Actin maturation protease (Actmap), Mus musculus

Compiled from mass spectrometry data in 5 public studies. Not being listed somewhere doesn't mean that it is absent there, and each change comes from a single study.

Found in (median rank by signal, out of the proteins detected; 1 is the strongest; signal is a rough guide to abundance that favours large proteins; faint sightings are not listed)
  cerebral cortex: rank 3400 of 7000 (1 study)
  pluripotent stem cells: rank 3700 of 7000 (1 study)
  pancreas: rank 4200 of 7900 (1 study)
  striatum: rank 4900 of 7800 (1 study)

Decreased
  GATA-2 -77 enhancer mutant vs wild type — FACS-sorted blood progenitor cells from mice — 1.9-fold (n=3)